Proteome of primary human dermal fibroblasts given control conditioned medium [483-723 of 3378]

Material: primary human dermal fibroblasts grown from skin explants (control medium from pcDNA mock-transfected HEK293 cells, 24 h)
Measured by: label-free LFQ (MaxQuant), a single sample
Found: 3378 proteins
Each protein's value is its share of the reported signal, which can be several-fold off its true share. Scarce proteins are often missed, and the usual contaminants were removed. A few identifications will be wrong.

GDI1 (Rab GDP dissociation inhibitor alpha) [P31150]: 310 ppm; PA2G4 (Proliferation-associated protein 2G4) [Q9UQ80]: 300 ppm; PYGB (Glycogen phosphorylase, brain form) [P11216]: 300 ppm; ELOC (Elongin-C) [Q15369]: 300 ppm; TBCA (Tubulin-specific chaperone A) [O75347]: 300 ppm; PTGES3 (Prostaglandin E synthase 3) [Q15185]: 300 ppm; KARS1 (Lysine--tRNA ligase) [Q15046]: 300 ppm; ILK (Scaffold protein ILK) [Q13418]: 300 ppm; DCTN2 (Dynactin subunit 2) [Q13561]: 300 ppm; RAP1B/RAP1BL (Ras-related protein Rap-1b) [P61224]: 300 ppm; GNAI2 (Guanine nucleotide-binding protein G(i) subunit alpha-2) [P04899]: 300 ppm; AKR1D1 (Aldo-keto reductase family 1 member D1) [P51857]: 300 ppm; ARF4 (ADP-ribosylation factor 4) [P18085]: 300 ppm; KHSRP (Far upstream element-binding protein 2) [Q92945]: 300 ppm; PSMA2 (Proteasome subunit alpha type-2) [P25787]: 290 ppm; FHL2 (Four and a half LIM domains protein 2) [Q14192]: 290 ppm; AKR1C3 (Aldo-keto reductase family 1 member C3) [P42330]: 290 ppm; RPL31 (Large ribosomal subunit protein eL31) [P62899]: 290 ppm.
TUBB2A (Tubulin beta-2A chain) [Q13885]: 290 ppm; RPL29 (Large ribosomal subunit protein eL29) [P47914]: 290 ppm; VARS1 (Valine--tRNA ligase) [P26640]: 290 ppm; H1-2 (Histone H1.2) [P16403]: 290 ppm; MGST1 (Microsomal glutathione S-transferase 1) [P10620]: 290 ppm; AHNAK2 (Protein AHNAK2) [Q8IVF2]: 290 ppm; PGM3 (Phosphoacetylglucosamine mutase) [O95394]: 290 ppm; SARS1 (Serine--tRNA ligase, cytoplasmic) [P49591]: 290 ppm; DBNL (Drebrin-like protein) [Q9UJU6]: 280 ppm; SLC25A5 (ADP/ATP translocase 2) [P05141]: 280 ppm; ATP5PO (ATP synthase peripheral stalk subunit OSCP, mitochondrial) [P48047]: 280 ppm; UAP1 (UDP-N-acetylhexosamine pyrophosphorylase) [Q16222]: 280 ppm; UQCRC2 (Cytochrome b-c1 complex subunit 2, mitochondrial) [P22695]: 280 ppm; CTSA (Lysosomal protective protein) [P10619]: 280 ppm; CAMK2D (Calcium/calmodulin-dependent protein kinase type II subunit delta) [Q13557]: 280 ppm; MMP14 (Matrix metalloproteinase-14) [P50281]: 280 ppm; ATP5F1C (ATP synthase F(1) complex subunit gamma, mitochondrial) [P36542]: 280 ppm; FAM114A1 (Protein NOXP20) [Q8IWE2]: 280 ppm.
MAP1A (Microtubule-associated protein 1A) [P78559]: 280 ppm; LAP3 (Cytosol aminopeptidase) [P28838]: 280 ppm; OSBPL8 (Oxysterol-binding protein-related protein 8) [Q9BZF1]: 280 ppm; EIF3C/EIF3CL (Eukaryotic translation initiation factor 3 subunit C) [Q99613]: 280 ppm; MANF (Mesencephalic astrocyte-derived neurotrophic factor) [P55145]: 280 ppm; COX4I1 (Cytochrome c oxidase subunit 4 isoform 1, mitochondrial) [P13073]: 280 ppm; HEXB (Beta-hexosaminidase subunit beta) [P07686]: 280 ppm; PAPSS2 (Bifunctional 3'-phosphoadenosine 5'-phosphosulfate synthase 2) [O95340]: 270 ppm; HNRNPH1 (Heterogeneous nuclear ribonucleoprotein H) [P31943]: 270 ppm; NUCB1 (Nucleobindin-1) [Q02818]: 270 ppm; GBA1 (Lysosomal acid glucosylceramidase) [P04062]: 270 ppm; CLTA (Clathrin light chain A) [P09496]: 270 ppm; HNRNPM (Heterogeneous nuclear ribonucleoprotein M) [P52272]: 270 ppm; RAC1/RAC3 (Ras-related C3 botulinum toxin substrate 1) [P63000]: 270 ppm; EPHX1 (Epoxide hydrolase 1) [P07099]: 270 ppm; PFKL (ATP-dependent 6-phosphofructokinase, liver type) [P17858]: 260 ppm; DDB1 (DNA damage-binding protein 1) [Q16531]: 260 ppm; ACO2 (Aconitate hydratase, mitochondrial) [Q99798]: 260 ppm.
OAT (Ornithine aminotransferase, mitochondrial) [P04181]: 260 ppm; PSMD7 (26S proteasome non-ATPase regulatory subunit 7) [P51665]: 260 ppm; PSMC2 (26S proteasome regulatory subunit 7) [P35998]: 260 ppm; DDX1 (ATP-dependent RNA helicase DDX1) [Q92499]: 260 ppm; PRKAR2A (cAMP-dependent protein kinase type II-alpha regulatory subunit) [P13861]: 260 ppm; SET/SETSIP (Protein SET) [Q01105]: 260 ppm; CAV1 (Caveolin-1) [Q03135]: 260 ppm; MAPRE1 (Microtubule-associated protein RP/EB family member 1) [Q15691]: 260 ppm; KTN1 (Kinectin) [Q86UP2]: 260 ppm; NAP1L1 (Nucleosome assembly protein 1-like 1) [P55209]: 260 ppm; STRAP (Serine-threonine kinase receptor-associated protein) [Q9Y3F4]: 260 ppm; PSME2 (Proteasome activator complex subunit 2) [Q9UL46]: 260 ppm; IKBIP (Inhibitor of nuclear factor kappa-B kinase-interacting protein) [Q70UQ0]: 250 ppm; PPP1R12A (Protein phosphatase 1 regulatory subunit 12A) [O14974]: 250 ppm; CAT (Catalase) [P04040]: 250 ppm; ERP29 (Endoplasmic reticulum resident protein 29) [P30040]: 250 ppm; PSMB5 (Proteasome subunit beta type-5) [P28074]: 250 ppm; XPO1 (Exportin-1) [O14980]: 250 ppm.
PSMC1 (26S proteasome regulatory subunit 4) [P62191]: 250 ppm; PGLS (6-phosphogluconolactonase) [O95336]: 250 ppm; TICAM2/TMED7 (TIR domain-containing adapter molecule 2) [Q86XR7]: 240 ppm; CMPK1 (UMP-CMP kinase) [P30085]: 240 ppm; RAB14 (Ras-related protein Rab-14) [P61106]: 240 ppm; UQCRC1 (Cytochrome b-c1 complex subunit 1, mitochondrial) [P31930]: 240 ppm; SRI (Sorcin) [P30626]: 240 ppm; GNS (N-acetylglucosamine-6-sulfatase) [P15586]: 240 ppm; PSMD11 (26S proteasome non-ATPase regulatory subunit 11) [O00231]: 240 ppm; TRIM28 (Transcription intermediary factor 1-beta) [Q13263]: 240 ppm; EIF2S1 (Eukaryotic translation initiation factor 2 subunit 1) [P05198]: 240 ppm; THY1 (Thy-1 membrane glycoprotein) [P04216]: 240 ppm; SERPINE2 (Glia-derived nexin) [P07093]: 240 ppm; SWAP70 (Switch-associated protein 70) [Q9UH65]: 240 ppm; IMMT (MICOS complex subunit MIC60) [Q16891]: 240 ppm; RAB1B (Ras-related protein Rab-1B) [Q9H0U4]: 240 ppm; G3BP1 (Ras GTPase-activating protein-binding protein 1) [Q13283]: 240 ppm; ST13/ST13P5/ST13P4 (Hsc70-interacting protein) [P50502]: 240 ppm.
GLG1 (Golgi apparatus protein 1) [Q92896]: 240 ppm; FTL (Ferritin light chain) [P02792]: 230 ppm; RPS29 (Small ribosomal subunit protein uS14) [P62273]: 230 ppm; CTNNB1 (Catenin beta-1) [P35222]: 230 ppm; DLD (Dihydrolipoyl dehydrogenase, mitochondrial) [P09622]: 230 ppm; PLOD2 (Procollagen-lysine,2-oxoglutarate 5-dioxygenase 2) [O00469]: 230 ppm; DDX17 (Probable ATP-dependent RNA helicase DDX17) [Q92841]: 230 ppm; PSMC6 (26S proteasome regulatory subunit 10B) [P62333]: 230 ppm; RSU1 (Ras suppressor protein 1) [Q15404]: 230 ppm; SSB (Lupus La protein) [P05455]: 230 ppm; LARS1 (Leucine--tRNA ligase, cytoplasmic) [Q9P2J5]: 230 ppm; GSTM3 (Glutathione S-transferase Mu 3) [P21266]: 230 ppm; STOM (Stomatin) [P27105]: 230 ppm; IPO7 (Importin-7) [O95373]: 230 ppm; PAFAH1B1 (Platelet-activating factor acetylhydrolase IB subunit beta) [P43034]: 220 ppm; ACAA2 (3-ketoacyl-CoA thiolase, mitochondrial) [P42765]: 220 ppm; TMX3 (Protein disulfide-isomerase TMX3) [Q96JJ7]: 220 ppm; LPP (Lipoma-preferred partner) [Q93052]: 220 ppm.
ATOX1 (Copper transport protein ATOX1) [O00244]: 220 ppm; PPA1 (Inorganic pyrophosphatase) [Q15181]: 220 ppm; ITGAV (Integrin alpha-V) [P06756]: 220 ppm; ATP5PB (ATP synthase peripheral stalk subunit b, mitochondrial) [P24539]: 220 ppm; ARPC5 (Actin-related protein 2/3 complex subunit 5) [O15511]: 220 ppm; DDX3X (RNA helicase) [A0A2R8Y5G6]: 220 ppm; COL6A2 (Collagen alpha-2(VI) chain) [P12110]: 220 ppm; SBDS (Ribosome maturation protein SBDS) [Q9Y3A5]: 220 ppm; UBE2V1 (Ubiquitin-conjugating enzyme E2 variant 1) [Q13404]: 220 ppm; NUDC (Nuclear migration protein nudC) [Q9Y266]: 220 ppm; NAPA (Alpha-soluble NSF attachment protein) [P54920]: 220 ppm; PAICS (Bifunctional phosphoribosylaminoimidazole carboxylase/phosphoribosylaminoimidazole succinocarboxamide synthetase) [P22234]: 220 ppm; MAT2A (S-adenosylmethionine synthase isoform type-2) [P31153]: 220 ppm; THBS1 (Thrombospondin-1) [P07996]: 220 ppm; PDIA5 (Protein disulfide-isomerase A5) [Q14554]: 210 ppm; SERPINB1 (Leukocyte elastase inhibitor) [P30740]: 210 ppm; CYCS (Cytochrome c) [P99999]: 210 ppm; PGM1 (Phosphoglucomutase-1) [P36871]: 210 ppm.
SNX6 (Sorting nexin-6) [Q9UNH7]: 210 ppm; RPLP1 (Large ribosomal subunit protein P1) [P05386]: 210 ppm; RAB10 (Ras-related protein Rab-10) [P61026]: 210 ppm; TUBB8 (Tubulin beta-8 chain) [Q3ZCM7]: 210 ppm; PSMA4 (Proteasome subunit alpha type-4) [P25789]: 210 ppm; RDX (Radixin) [P35241]: 210 ppm; HSPH1 (Heat shock protein 105 kDa) [Q92598]: 210 ppm; LRPAP1 (Alpha-2-macroglobulin receptor-associated protein) [P30533]: 210 ppm; RAI14 (Ankycorbin) [Q9P0K7]: 210 ppm; NOMO1 (BOS complex subunit NOMO1) [Q15155]: 210 ppm; PSMB3 (Proteasome subunit beta type-3) [P49720]: 210 ppm; CRABP2 (Cellular retinoic acid-binding protein 2) [P29373]: 210 ppm; COLGALT1 (Procollagen galactosyltransferase 1) [Q8NBJ5]: 210 ppm; ITGB5 (Integrin beta-5) [P18084]: 210 ppm; ERLIN1 (Erlin-1) [O75477]: 210 ppm; OLA1 (Obg-like ATPase 1) [Q9NTK5]: 210 ppm; MAP1LC3B/MAP1LC3B2 (Microtubule-associated protein 1 light chain 3 beta) [Q9GZQ8]: 210 ppm; CDC37 (Hsp90 co-chaperone Cdc37) [Q16543]: 210 ppm.
YBX1 (Y-box-binding protein 1) [P67809]: 210 ppm; CORO1B (Coronin-1B) [Q9BR76]: 210 ppm; RRAS2 (Ras-related protein R-Ras2) [P62070]: 210 ppm; CTSZ (Cathepsin Z) [Q9UBR2]: 210 ppm; DYNC1I2 (Cytoplasmic dynein 1 intermediate chain 2) [Q13409]: 210 ppm; USP5 (Ubiquitin carboxyl-terminal hydrolase 5) [P45974]: 210 ppm; RANBP1 (Ran-specific GTPase-activating protein) [P43487]: 200 ppm; BTF3 (Transcription factor BTF3) [P20290]: 200 ppm; COPE (Coatomer subunit epsilon) [O14579]: 200 ppm; CRTAP (Cartilage-associated protein) [O75718]: 200 ppm; SPCS2 (Signal peptidase complex subunit 2) [Q15005]: 200 ppm; LMAN2 (Vesicular integral-membrane protein VIP36) [Q12907]: 200 ppm; ALDH18A1 (Delta-1-pyrroline-5-carboxylate synthase) [P54886]: 200 ppm; ILF3 (Interleukin enhancer-binding factor 3) [Q12906]: 200 ppm; NAGK (N-acetyl-D-glucosamine kinase) [Q9UJ70]: 200 ppm; BLVRB (Flavin reductase (NADPH)) [P30043]: 200 ppm; VAPA (Vesicle-associated membrane protein-associated protein A) [Q9P0L0]: 200 ppm; INPP4A (Inositol polyphosphate-4-phosphatase type I A) [Q96PE3]: 200 ppm.
PSMB2 (Proteasome subunit beta type-2) [P49721]: 200 ppm; RTCB (RNA-splicing ligase RtcB homolog) [Q9Y3I0]: 200 ppm; RPS28 (Small ribosomal subunit protein eS28) [P62857]: 200 ppm; SNX3 (Sorting nexin-3) [O60493]: 200 ppm; AKR1A1 (Aldo-keto reductase family 1 member A1) [P14550]: 200 ppm; ABCE1 (ATP-binding cassette sub-family E member 1) [P61221]: 200 ppm; PRMT1 (Protein arginine N-methyltransferase 1) [Q99873]: 200 ppm; PCNA (Proliferating cell nuclear antigen) [P12004]: 200 ppm; PCMT1 (Protein-L-isoaspartate(D-aspartate) O-methyltransferase) [P22061]: 200 ppm; GRHPR (Glyoxylate reductase/hydroxypyruvate reductase) [Q9UBQ7]: 200 ppm; ACAT1 (Acetyl-CoA acetyltransferase, mitochondrial) [P24752]: 190 ppm; ECHS1 (Enoyl-CoA hydratase, mitochondrial) [P30084]: 190 ppm; CAPZA2 (F-actin-capping protein subunit alpha-2) [P47755]: 190 ppm; VDAC3 (Non-selective voltage-gated ion channel VDAC3) [Q9Y277]: 190 ppm; CYFIP1 (Cytoplasmic FMR1-interacting protein 1) [Q7L576]: 190 ppm; PALM2AKAP2 (PALM2-AKAP2 fusion protein) [Q9Y2D5]: 190 ppm; COX5A (Cytochrome c oxidase subunit 5A, mitochondrial) [P20674]: 190 ppm; EIF3D (Eukaryotic translation initiation factor 3 subunit D) [O15371]: 190 ppm.
UBE2N (Ubiquitin-conjugating enzyme E2 N) [P61088]: 190 ppm; FAU (Ubiquitin-like FUBI-ribosomal protein eS30 fusion protein) [P62861]: 190 ppm; DNM2 (Dynamin-2) [P50570]: 190 ppm; CAST (Calpastatin) [P20810]: 190 ppm; GPNMB (Transmembrane glycoprotein NMB) [Q14956]: 190 ppm; LMNB2 (Lamin-B2) [Q03252]: 190 ppm; SNX1 (Sorting nexin-1) [Q13596]: 190 ppm; DAB2 (Disabled homolog 2) [P98082]: 190 ppm; HUWE1 (E3 ubiquitin-protein ligase HUWE1) [Q7Z6Z7]: 190 ppm; TRIM25 (E3 ubiquitin/ISG15 ligase TRIM25) [Q14258]: 180 ppm; SLC25A24 (Mitochondrial adenyl nucleotide antiporter SLC25A24) [Q6NUK1]: 180 ppm; S100A16 (Protein S100-A16) [Q96FQ6]: 180 ppm; LAMP2 (Lysosome-associated membrane glycoprotein 2) [P13473]: 180 ppm; PCK2 (Phosphoenolpyruvate carboxykinase [GTP], mitochondrial) [Q16822]: 180 ppm; NEDD4 (E3 ubiquitin-protein ligase NEDD4) [P46934]: 180 ppm; SH3GL1 (Endophilin-A2) [Q99961]: 180 ppm; RPL38 (Large ribosomal subunit protein eL38) [P63173]: 180 ppm; RBM3 (RNA-binding protein 3) [P98179]: 180 ppm.
PNP (Purine nucleoside phosphorylase) [P00491]: 180 ppm; ERLIN2 (Erlin-2) [O94905]: 180 ppm; ETFB (Electron transfer flavoprotein subunit beta) [P38117]: 180 ppm; ARPC1B (Actin-related protein 2/3 complex subunit 1B) [O15143]: 180 ppm; SUB1 (Activated RNA polymerase II transcriptional coactivator p15) [P53999]: 180 ppm; AP3B1 (AP-3 complex subunit beta-1) [O00203]: 180 ppm; VPS29 (Vacuolar protein sorting-associated protein 29) [Q9UBQ0]: 180 ppm; PSMC3 (26S proteasome regulatory subunit 6A) [P17980]: 180 ppm; RPL34 (Large ribosomal subunit protein eL34) [P49207]: 180 ppm; REXO2 (Oligoribonuclease, mitochondrial) [Q9Y3B8]: 180 ppm; TMED9 (Transmembrane emp24 domain-containing protein 9) [Q9BVK6]: 180 ppm; SRSF3 (Serine/arginine-rich splicing factor 3) [P84103]: 180 ppm; DHX9 (ATP-dependent RNA helicase A) [Q08211]: 180 ppm; GART (Trifunctional purine biosynthetic protein adenosine-3) [P22102]: 180 ppm; REEP5 (Receptor expression-enhancing protein 5) [Q00765]: 180 ppm; PLBD2 (Putative phospholipase B-like 2) [Q8NHP8]: 170 ppm; COX5B (Cytochrome c oxidase subunit 5B, mitochondrial) [P10606]: 170 ppm; DLST (Dihydrolipoyllysine-residue succinyltransferase component of 2-oxoglutarate dehydrogenase complex, mitochondrial) [P36957]: 170 ppm.
ENAH (Protein enabled homolog) [Q8N8S7]: 170 ppm; GLO1 (Lactoylglutathione lyase) [Q04760]: 170 ppm; TWF1 (Twinfilin-1) [Q12792]: 170 ppm; AIMP1 (Aminoacyl tRNA synthase complex-interacting multifunctional protein 1) [Q12904]: 170 ppm; FKBP3 (Peptidyl-prolyl cis-trans isomerase FKBP3) [Q00688]: 170 ppm; CARS1 (Cysteine--tRNA ligase, cytoplasmic) [P49589]: 170 ppm; LSS (Lanosterol synthase) [P48449]: 170 ppm; HDGF (Hepatoma-derived growth factor) [P51858]: 170 ppm; APRT (Adenine phosphoribosyltransferase) [P07741]: 170 ppm; SAR1A (Small COPII coat GTPase SAR1A) [Q9NR31]: 170 ppm; RNPEP (Aminopeptidase B) [Q9H4A4]: 170 ppm; RHOA (Transforming protein RhoA) [P61586]: 170 ppm; OTUB1 (Ubiquitin thioesterase OTUB1) [Q96FW1]: 170 ppm; FKBP4 (Peptidyl-prolyl cis-trans isomerase FKBP4) [Q02790]: 170 ppm; CPNE3 (Copine-3) [O75131]: 170 ppm; GAA (Lysosomal alpha-glucosidase) [P10253]: 170 ppm; PSMD6 (26S proteasome non-ATPase regulatory subunit 6) [Q15008]: 170 ppm; MAP2K2 (Dual specificity mitogen-activated protein kinase kinase 2) [P36507]: 160 ppm.
CAD (Multifunctional protein CAD) [P27708]: 160 ppm; GNG12 (Guanine nucleotide-binding protein G(I)/G(S)/G(O) subunit gamma-12) [Q9UBI6]: 160 ppm; DNAJB11 (DnaJ homolog subfamily B member 11) [Q9UBS4]: 160 ppm; HARS1 (Histidine--tRNA ligase, cytoplasmic) [P12081]: 160 ppm; LTA4H (Leukotriene A-4 hydrolase) [P09960]: 160 ppm; ERO1A (ERO1-like protein alpha) [Q96HE7]: 160 ppm; EIF1 (Eukaryotic translation initiation factor 1) [P41567]: 160 ppm.